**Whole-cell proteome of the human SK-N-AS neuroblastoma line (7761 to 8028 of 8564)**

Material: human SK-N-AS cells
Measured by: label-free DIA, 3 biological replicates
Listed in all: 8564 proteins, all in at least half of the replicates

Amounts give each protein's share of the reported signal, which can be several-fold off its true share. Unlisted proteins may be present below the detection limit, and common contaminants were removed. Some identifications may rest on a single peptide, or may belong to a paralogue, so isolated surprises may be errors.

GTF3A: 2.5 ppm; TBKBP1: 2.5 ppm; DENND11: 2.5 ppm; CRELD1: 2.5 ppm; ZDHHC21: 2.5 ppm; TTC12: 2.5 ppm; ZC3H3: 2.5 ppm; ARHGAP25: 2.5 ppm, detected in 2 of 3; CENPO: 2.5 ppm; RBM23: 2.5 ppm; CFLAR: 2.5 ppm; ANGPTL4: 2.5 ppm; CCNF: 2.5 ppm, detected in 2 of 3; TBC1D12: 2.5 ppm; SLC12A7: 2.5 ppm, detected in 2 of 3; PDE4DIP: 2.5 ppm; ORC1: 2.5 ppm; SPATA33: 2.5 ppm; STK35: 2.5 ppm; FAM169A: 2.5 ppm; ZDHHC20: 2.5 ppm; OFD1: 2.5 ppm; ABCD4: 2.5 ppm; ZFYVE1: 2.5 ppm; ATP1A3: 2.5 ppm, detected in 2 of 3; FAIM: 2.5 ppm; BLOC1S2: 2.5 ppm.
PPFIBP2: 2.5 ppm; FAM83G: 2.5 ppm; PTPN3: 2.5 ppm; BCORL1: 2.5 ppm; SNAPC2: 2.5 ppm; CDCA7: 2.5 ppm; DUSP14: 2.5 ppm, detected in 2 of 3; CLK1: 2.5 ppm; PLA2G4A: 2.4 ppm; SLC7A11: 2.4 ppm; SIPA1L3: 2.4 ppm; SREBF2: 2.4 ppm; PARP12: 2.4 ppm; MLLT10: 2.4 ppm; ARID3B: 2.4 ppm; EFCAB14: 2.4 ppm, detected in 2 of 3; AP4E1: 2.4 ppm; ATF6B: 2.4 ppm; OSBPL2: 2.4 ppm; VAMP2: 2.4 ppm; TBL3: 2.4 ppm; TMEM147: 2.4 ppm; ZNF32: 2.4 ppm; CEBPZOS: 2.4 ppm; DXO: 2.4 ppm; PHLDA2: 2.4 ppm; DNAJB9: 2.4 ppm, detected in 2 of 3.
PEX26: 2.4 ppm; KMT2B: 2.4 ppm; PRKCQ: 2.4 ppm, detected in 2 of 3; NAV2: 2.4 ppm; NPRL3: 2.4 ppm; POLK: 2.4 ppm; IQSEC1: 2.4 ppm; HJURP: 2.4 ppm; ADCY3: 2.4 ppm; TP73: 2.4 ppm, detected in 2 of 3; MAPK7: 2.4 ppm; CLN5: 2.4 ppm; RIT1: 2.4 ppm; GALNT13: 2.4 ppm; SENP8: 2.4 ppm, detected in 2 of 3; SHROOM3: 2.4 ppm; RAB39B: 2.4 ppm; RFXAP: 2.4 ppm; TSPAN31: 2.4 ppm; RFFL: 2.4 ppm, detected in 2 of 3; MARK4: 2.3 ppm; RADIL: 2.3 ppm, detected in 2 of 3; RGPD5: 2.3 ppm; ADCK5: 2.3 ppm; TMEM131L: 2.3 ppm; MELK: 2.3 ppm; ANAPC11: 2.3 ppm.
DTNA: 2.3 ppm; DESI1: 2.3 ppm; SNAP25: 2.3 ppm; CRPPA: 2.3 ppm; C16orf87: 2.3 ppm; MYO7B: 2.3 ppm; PTPN13: 2.3 ppm; FANCA: 2.3 ppm; GPCPD1: 2.3 ppm; ZFYVE9: 2.3 ppm; L3MBTL3: 2.3 ppm; AREG: 2.3 ppm; DVL1: 2.3 ppm; APBB2: 2.3 ppm; NEXN: 2.3 ppm; SERINC5: 2.3 ppm; BIRC2: 2.3 ppm; SLC6A8: 2.3 ppm, detected in 2 of 3; PTGFRN: 2.3 ppm; IFT80: 2.3 ppm; KDM6A: 2.3 ppm; GOLGA6L10: 2.3 ppm; NFKBIE: 2.3 ppm; FAM83H: 2.3 ppm; CCDC186: 2.3 ppm; CRYM: 2.3 ppm; BTBD9: 2.3 ppm.
C2CD2L: 2.3 ppm; MTFR2: 2.3 ppm; AMN1: 2.3 ppm; UPF3A: 2.3 ppm; XPA: 2.3 ppm, detected in 2 of 3; NPL: 2.3 ppm; SNX33: 2.2 ppm; ODAD1: 2.2 ppm; ZMAT3: 2.2 ppm, detected in 2 of 3; NUDT18: 2.2 ppm; ESRRG: 2.2 ppm; FOCAD: 2.2 ppm; MAPK12: 2.2 ppm; EPC1: 2.2 ppm; ZBTB17: 2.2 ppm; ACP6: 2.2 ppm; NSD1: 2.2 ppm; ATG4A: 2.2 ppm; POMT2: 2.2 ppm; SLC35E2B: 2.2 ppm; BMPR1A: 2.2 ppm; CEP250: 2.2 ppm; NBR1: 2.2 ppm; TADA2A: 2.2 ppm; AP4B1: 2.2 ppm; LIN52: 2.2 ppm; SCAP: 2.2 ppm.
NECTIN1: 2.2 ppm; TFPI: 2.2 ppm; TBC1D10C: 2.2 ppm, detected in 2 of 3; S100P: 2.2 ppm, detected in 2 of 3; CDC25B: 2.1 ppm; TMEM68: 2.1 ppm, detected in 2 of 3; ZNF292: 2.1 ppm; RAB30: 2.1 ppm, detected in 2 of 3; LRRC58: 2.1 ppm; ATP2A3: 2.1 ppm, detected in 2 of 3; GRHL2: 2.1 ppm, detected in 2 of 3; NR0B1: 2.1 ppm; PIK3C2B: 2.1 ppm; PEX12: 2.1 ppm; PIK3R5: 2.1 ppm; CBFA2T3: 2.1 ppm; FOXR2: 2.1 ppm; EFEMP1: 2.1 ppm; ZMIZ2: 2.1 ppm; MTO1: 2.1 ppm; NGLY1: 2.1 ppm; MARCHF6: 2.1 ppm; WDR20: 2.1 ppm; FBXW4: 2.1 ppm; TBC1D31: 2.1 ppm; KLHL7: 2.1 ppm; PRDM15: 2.1 ppm.
PRR11: 2.1 ppm; FRMD6: 2.1 ppm; FER: 2.1 ppm; NHS: 2.1 ppm; FBXL20: 2.1 ppm; SLC25A25: 2.1 ppm; MED31: 2.1 ppm; KLF13: 2.1 ppm; GALNT11: 2.1 ppm; NEDD4L: 2.1 ppm; UBN2: 2 ppm; LACC1: 2 ppm, detected in 2 of 3; RLF: 2 ppm; BLTP2: 2 ppm; SAPCD2: 2 ppm, detected in 2 of 3; SRF: 2 ppm, detected in 2 of 3; INO80B: 2 ppm; RNF168: 2 ppm; CEP112: 2 ppm; DYNC2I1: 2 ppm; LHPP: 2 ppm; VANGL1: 2 ppm; NGFR: 2 ppm; IL4I1: 2 ppm; FGGY: 2 ppm; MAD2L2: 2 ppm; LIPT2: 2 ppm, detected in 2 of 3.
RCSD1: 2 ppm; ZNF562: 2 ppm, detected in 2 of 3; UBASH3A: 2 ppm; GLT8D1: 2 ppm; SDHAF2: 2 ppm; FOXP4: 2 ppm; CEP164: 2 ppm; DDX60L: 1.9 ppm; ZHX3: 1.9 ppm; DOP1A: 1.9 ppm; FERRY3: 1.9 ppm; HAPSTR1: 1.9 ppm; HSPB8: 1.9 ppm, detected in 2 of 3; TMT1B: 1.9 ppm; RBKS: 1.9 ppm; NRG1: 1.9 ppm; TROAP: 1.9 ppm; SPG11: 1.9 ppm; CPEB4: 1.9 ppm; FEM1A: 1.9 ppm; E4F1: 1.9 ppm; MINDY4: 1.9 ppm; FRA10AC1: 1.9 ppm, detected in 2 of 3; MLLT3: 1.9 ppm; EPC2: 1.9 ppm; GPRC5C: 1.9 ppm; NDST2: 1.9 ppm.
PPT2: 1.9 ppm, detected in 2 of 3; JRK: 1.9 ppm; SNX25: 1.9 ppm; TAFAZZIN: 1.9 ppm; PLA2G4B: 1.9 ppm; GRIK2: 1.9 ppm; TMEM154: 1.9 ppm, detected in 2 of 3; SWSAP1: 1.9 ppm; LYST: 1.9 ppm; ZBTB40: 1.9 ppm; RPS6KC1: 1.9 ppm; LTBR: 1.9 ppm; NKAPD1: 1.9 ppm; RFWD3: 1.9 ppm; TRIM14: 1.9 ppm; Histone deacetylase (A0A3B3IRV1): 1.9 ppm; AEBP2: 1.9 ppm; MACC1: 1.9 ppm; MLLT6: 1.9 ppm; THEMIS2: 1.9 ppm; ITPRIPL1: 1.9 ppm; ZBTB2: 1.9 ppm; STARD4: 1.9 ppm; WHR1: 1.9 ppm; SLC25A30: 1.9 ppm; NPAT: 1.9 ppm; KPTN: 1.9 ppm.
DAB2: 1.9 ppm; STN1: 1.8 ppm; TTC21B: 1.8 ppm; CLDN4: 1.8 ppm; ZNF639: 1.8 ppm; PPP1R12B: 1.8 ppm; PEX7: 1.8 ppm; MYO1G: 1.8 ppm, detected in 2 of 3; RWDD2A: 1.8 ppm, detected in 2 of 3; CCND3: 1.8 ppm; USB1: 1.8 ppm; TRAF3IP3: 1.8 ppm; GRB7: 1.8 ppm, detected in 2 of 3; ENKD1: 1.8 ppm; PPP2R3C: 1.8 ppm; SORL1: 1.8 ppm; IFRD1: 1.8 ppm; CFAP410: 1.8 ppm; AXIN1: 1.8 ppm; BBS7: 1.8 ppm; FUOM: 1.8 ppm; SKI: 1.8 ppm; APOBEC3F: 1.8 ppm; HIGD1A: 1.8 ppm; SERPINB5: 1.8 ppm.